## Total proteome of SHP2-knockout human HEK293 cells expressing TurboID alone (1 to 213 of 5544)

HEK293 cells lacking SHP2, the tyrosine phosphatase encoded by PTPN11, were transfected with the biotin ligase TurboID on its own, without fusion to SHP2. This is the control for proximity-labeling experiments in which TurboID is fused to SHP2 to biotinylate nearby proteins. Whole-cell lysates from cells left without EGF stimulation were digested and measured by label-free mass spectrometry.

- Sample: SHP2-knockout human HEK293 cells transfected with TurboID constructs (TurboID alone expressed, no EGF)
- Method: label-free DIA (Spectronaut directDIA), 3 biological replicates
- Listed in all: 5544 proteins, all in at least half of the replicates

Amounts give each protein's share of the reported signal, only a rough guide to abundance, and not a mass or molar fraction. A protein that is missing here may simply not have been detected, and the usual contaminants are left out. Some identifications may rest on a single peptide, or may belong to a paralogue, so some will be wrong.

| rank | gene | share (%) |
| --- | --- | --- |
| 1 | H1-4 | 0.98 |
| 2 | ACTB | 0.92 |
| 3 | EEF1A1 | 0.8 |
| 4 | ENO1 | 0.69 |
| 5 | SLC25A6 | 0.6 |
| 6 | HSPD1 | 0.57 |
| 7 | HSPA8 | 0.53 |
| 8 | MDH2 | 0.49 |
| 9 | CALR | 0.44 |
| 10 | PKM | 0.43 |
| 11 | HSP90AA1 | 0.43 |
| 12 | HSPA1A/HSPA1B | 0.41 |
| 13 | HSP90AB1 | 0.4 |
| 14 | NPM1 | 0.37 |
| 15 | HNRNPA1 | 0.36 |
| 16 | HSP90B1 | 0.35 |
| 17 | TUBB4B | 0.35 |
| 18 | TUBA1B | 0.35 |
| 19 | LDHB | 0.31 |
| 20 | GAPDH | 0.3 |
| 21 | EEF2 | 0.3 |
| 22 | HNRNPA2B1 | 0.29 |
| 23 | YBX1 | 0.29 |
| 24 | RBBP7 | 0.29 |
| 25 | ATP5F1A | 0.28 |
| 26 | NME1-NME2 | 0.28 |
| 27 | YWHAZ | 0.28 |
| 28 | PRDX1 | 0.27 |
| 29 | RPL6 | 0.27 |
| 30 | PGK1 | 0.27 |
| 31 | HSPE1 | 0.27 |
| 32 | NCL | 0.27 |
| 33 | UBA1 | 0.26 |
| 34 | RPS4X | 0.26 |
| 35 | HSPA5 | 0.26 |
| 36 | EEF1G | 0.24 |
| 37 | PRDX4 | 0.24 |
| 38 | PCNA | 0.23 |
| 39 | AHCY | 0.23 |
| 40 | PDIA3 | 0.23 |
| 41 | HMGB1 | 0.23 |
| 42 | SLC25A3 | 0.22 |
| 43 | HSPA9 | 0.22 |
| 44 | RPS3A | 0.22 |
| 45 | RPL15 | 0.22 |
| 46 | SHMT2 | 0.22 |
| 47 | RPL7A | 0.21 |
| 48 | PA2G4 | 0.21 |
| 49 | H2AC11/H2AC12/H2AC14/… | 0.21 |
| 50 | KRT8 | 0.21 |
| 51 | RPL8 | 0.21 |
| 52 | PDIA6 | 0.21 |
| 53 | RPS18 | 0.21 |
| 54 | PPIA | 0.21 |
| 55 | HSPB1 | 0.21 |
| 56 | RPL4 | 0.21 |
| 57 | GOT2 | 0.21 |
| 58 | RPS3 | 0.21 |
| 59 | TAGLN2 | 0.2 |
| 60 | CS | 0.2 |
| 61 | PDIA4 | 0.2 |
| 62 | H4C1 | 0.2 |
| 63 | LDHA | 0.2 |
| 64 | ALDOA | 0.2 |
| 65 | TKT | 0.2 |
| 66 | PCBP2 | 0.2 |
| 67 | PRDX3 | 0.2 |
| 68 | RPS19 | 0.19 |
| 69 | PFN1 | 0.19 |
| 70 | KHSRP | 0.19 |
| 71 | PRDX2 | 0.19 |
| 72 | GSTP1 | 0.19 |
| 73 | PARP1 | 0.19 |
| 74 | GANAB | 0.19 |
| 75 | RPL18 | 0.19 |
| 76 | HNRNPU | 0.19 |
| 77 | CANX | 0.18 |
| 78 | H2BC12/H2BC5/H2BC4/… | 0.18 |
| 79 | CFL1 | 0.18 |
| 80 | HNRNPM | 0.18 |
| 81 | RPS2 | 0.18 |
| 82 | RPL5 | 0.18 |
| 83 | NONO | 0.18 |
| 84 | DDX5 | 0.18 |
| 85 | TUBB | 0.18 |
| 86 | RPL3 | 0.17 |
| 87 | SMAD2 | 0.17 |
| 88 | RPL13 | 0.17 |
| 89 | ATP5F1B | 0.17 |
| 90 | VIM | 0.17 |
| 91 | P4HB | 0.17 |
| 92 | RPS9 | 0.17 |
| 93 | EIF5A | 0.17 |
| 94 | PLS3 | 0.17 |
| 95 | HNRNPK | 0.17 |
| 96 | PRDX6 | 0.17 |
| 97 | PTBP1 | 0.17 |
| 98 | KRT18 | 0.17 |
| 99 | RPL34 | 0.17 |
| 100 | PHB2 | 0.16 |
| 101 | MDH1 | 0.16 |
| 102 | RPL19 | 0.16 |
| 103 | AIFM1 | 0.16 |
| 104 | CKB | 0.16 |
| 105 | ACAT1 | 0.16 |
| 106 | SFPQ | 0.16 |
| 107 | DDX39B | 0.16 |
| 108 | HNRNPD | 0.15 |
| 109 | RPSA | 0.15 |
| 110 | FLNA | 0.15 |
| 111 | RPL12 | 0.15 |
| 112 | RPLP0 | 0.15 |
| 113 | RPS8 | 0.15 |
| 114 | PEBP1 | 0.15 |
| 115 | EIF4A1 | 0.15 |
| 116 | ANXA2 | 0.15 |
| 117 | ETFA | 0.15 |
| 118 | SLC25A5 | 0.15 |
| 119 | ARHGDIA | 0.15 |
| 120 | RPL10A | 0.15 |
| 121 | RAN | 0.14 |
| 122 | RPL31 | 0.14 |
| 123 | RPL23A | 0.14 |
| 124 | RPS14 | 0.14 |
| 125 | ST13 | 0.14 |
| 126 | RPL28 | 0.14 |
| 127 | ACOT9 | 0.14 |
| 128 | RACK1 | 0.14 |
| 129 | SERBP1 | 0.14 |
| 130 | RPS16 | 0.14 |
| 131 | RPN1 | 0.14 |
| 132 | RPS13 | 0.14 |
| 133 | RPL18A | 0.14 |
| 134 | CLIC1 | 0.14 |
| 135 | RANBP1 | 0.14 |
| 136 | RPS11 | 0.13 |
| 137 | DHX9 | 0.13 |
| 138 | RPS26 | 0.13 |
| 139 | STIP1 | 0.13 |
| 140 | GPI | 0.13 |
| 141 | PRKDC | 0.13 |
| 142 | CCT8 | 0.13 |
| 143 | ACTA2 | 0.13 |
| 144 | RPL32 | 0.13 |
| 145 | SRSF2 | 0.13 |
| 146 | LMNA | 0.13 |
| 147 | LMNB1 | 0.13 |
| 148 | HNRNPH1 | 0.13 |
| 149 | RPL23 | 0.13 |
| 150 | PHB1 | 0.13 |
| 151 | RPL35A | 0.13 |
| 152 | RPL17 | 0.13 |
| 153 | PPIB | 0.13 |
| 154 | UCHL1 | 0.13 |
| 155 | TXN | 0.13 |
| 156 | SRSF1 | 0.13 |
| 157 | COX4I1 | 0.12 |
| 158 | LRPPRC | 0.12 |
| 159 | RDX | 0.12 |
| 160 | PPA1 | 0.12 |
| 161 | PARK7 | 0.12 |
| 162 | KPNB1 | 0.12 |
| 163 | ANXA1 | 0.12 |
| 164 | RPL26L1 | 0.12 |
| 165 | VCP | 0.12 |
| 166 | MSN | 0.12 |
| 167 | RPS6 | 0.12 |
| 168 | RPL7 | 0.12 |
| 169 | ILF3 | 0.12 |
| 170 | RPL35 | 0.12 |
| 171 | AK2 | 0.12 |
| 172 | CKAP4 | 0.11 |
| 173 | RPS28 | 0.11 |
| 174 | ETFB | 0.11 |
| 175 | TRIM28 | 0.11 |
| 176 | ATP1A1 | 0.11 |
| 177 | SND1 | 0.11 |
| 178 | RPL11 | 0.11 |
| 179 | CKMT1A | 0.11 |
| 180 | DDX17 | 0.11 |
| 181 | DKFZp686J1372 | 0.11 |
| 182 | RAB11B | 0.11 |
| 183 | PCBP1 | 0.11 |
| 184 | XRCC6 | 0.11 |
| 185 | EFTUD2 | 0.11 |
| 186 | SFXN1 | 0.11 |
| 187 | YWHAB | 0.11 |
| 188 | PGAM1 | 0.11 |
| 189 | XRCC5 | 0.11 |
| 190 | RAB5C | 0.11 |
| 191 | RPS17 | 0.11 |
| 192 | CLTC | 0.11 |
| 193 | RPS27A | 0.11 |
| 194 | RPS7 | 0.11 |
| 195 | CCT7 | 0.11 |
| 196 | GNB2 | 0.11 |
| 197 | RPS5 | 0.11 |
| 198 | RPS15A | 0.1 |
| 199 | GLUD1 | 0.1 |
| 200 | TPM4 | 0.1 |
| 201 | HNRNPF | 0.1 |
| 202 | RPL27 | 0.1 |
| 203 | RPL27A | 0.1 |
| 204 | HMGB2 | 0.1 |
| 205 | HACD3 | 0.1 |
| 206 | EEF1B2 | 0.1 |
| 207 | RPS20 | 0.1 |
| 208 | ALYREF | 0.1 |
| 209 | UQCRC2 | 0.1 |
| 210 | FSCN1 | 0.1 |
| 211 | PRKCSH | 0.1 |
| 212 | PABPC1 | 0.1 |
| 213 | TRAP1 | 0.1 |

The most abundant proteins are those expected of a proliferating cultured human cell line: histone H1.4, cytoplasmic actin, translation elongation factors, glycolytic enzymes such as enolase, pyruvate kinase and GAPDH, and cytosolic heat shock chaperones. Mitochondrial proteins also rank high, including the ADP/ATP translocase SLC25A6, the chaperonin HSPD1 and malate dehydrogenase MDH2. Keratin 8, which HEK293 cells express, appears among the leading rows.